# Proteins co-purifying with FLAG-tagged TAZ S89A from human umbilical vein endothelial cells

Human umbilical vein endothelial cells (HUVECs) were transduced with adenovirus encoding FLAG-tagged TAZ (WWTR1) carrying the S89A substitution, which blocks inhibitory phosphorylation by the Hippo kinases LATS1/2 and so keeps TAZ active. Anti-FLAG immunoprecipitates were collected 16 hours after transduction. They were compared with the same pull-down from cells given a GFP-encoding control virus, which carries no FLAG bait. TAZ is a transcriptional co-activator that works mainly through TEAD transcription factors.

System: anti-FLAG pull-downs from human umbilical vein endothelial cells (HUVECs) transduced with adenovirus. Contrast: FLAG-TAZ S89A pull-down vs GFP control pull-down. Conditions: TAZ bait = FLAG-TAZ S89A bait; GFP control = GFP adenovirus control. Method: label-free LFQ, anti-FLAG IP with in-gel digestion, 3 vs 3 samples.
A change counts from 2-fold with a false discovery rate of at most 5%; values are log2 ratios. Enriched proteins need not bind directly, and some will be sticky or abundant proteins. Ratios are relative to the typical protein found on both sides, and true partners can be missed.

Of 1166 proteins tested, 40 were enriched.

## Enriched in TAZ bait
Gene,Name,Log2 ratio
WWTR1,WW domain-containing transcription regulator protein 1,+13.0
AMOTL2,Angiomotin-like protein 2,+12.8
MPDZ,Multiple PDZ domain protein,+10.0
NF2,Merlin,+4.4
NHERF2,Na(+)/H(+) exchange regulatory cofactor NHE-RF2,+4.2
BTRC,F-box/WD repeat-containing protein 1A,+3.7
SKP1,S-phase kinase-associated protein 1,+3.5
YWHAZ,14-3-3 protein zeta/delta,+3.5
FBXW11,F-box/WD repeat-containing protein 11,+3.4
RPA3,Replication protein A 14 kDa subunit,+3.1
CUL1,Cullin-1,+2.8
YWHAE,14-3-3 protein epsilon,+2.5
YWHAG,14-3-3 protein gamma,+2.3
GPRC5A,Retinoic acid-induced protein 3,+2.2
YWHAQ,14-3-3 protein theta,+2.1
LATS1,Serine/threonine-protein kinase LATS1,+1.9
MYL6,Myosin light polypeptide 6,+1.8
AFAP1,Actin filament-associated protein 1,+1.8
PDLIM5,PDZ and LIM domain protein 5,+1.8
MAT2A,S-adenosylmethionine synthase isoform type-2,+1.7
CDC20,Cell division cycle protein 20 homolog,+1.6
OBI1,ORC ubiquitin ligase 1,+1.6
HSPH1,Heat shock protein 105 kDa,+1.6
CCN2,CCN family member 2,+1.6
NOP53,Ribosome biogenesis protein NOP53,+1.5
PLK1,Serine/threonine-protein kinase PLK1,+1.5
PLSCR4,Phospholipid scramblase 4,+1.5
LOX,Protein-lysine 6-oxidase,+1.4
REPIN1,DNA-binding protein REPIN1,+1.4
HSPA8,Heat shock cognate 71 kDa protein,+1.4
THBS1,Thrombospondin-1,+1.4
KIF2C,Kinesin-like protein KIF2C,+1.3
TJP2,Tight junction protein 2,+1.3
DDX47,Probable ATP-dependent RNA helicase DDX47,+1.3
TTYH3,Protein tweety homolog 3,+1.2
SNRPD2,Small nuclear ribonucleoprotein Sm D2,+1.2
S100A10,Protein S100-A10,+1.2
TJP1,Tight junction protein 1,+1.2
TPM3,Tropomyosin alpha-3 chain,+1.1
LOXL2,Lysyl oxidase homolog 2,+1.0

Besides the bait, the enriched proteins include Hippo pathway components (AMOTL2, NF2, LATS1, MPDZ) and several 14-3-3 isoforms. The SCF ubiquitin ligase subunits BTRC, FBXW11, SKP1 and CUL1 are also enriched; this complex targets phosphorylated TAZ for degradation. Binding that depends on cell lysis or on overexpression cannot be ruled out in a pull-down.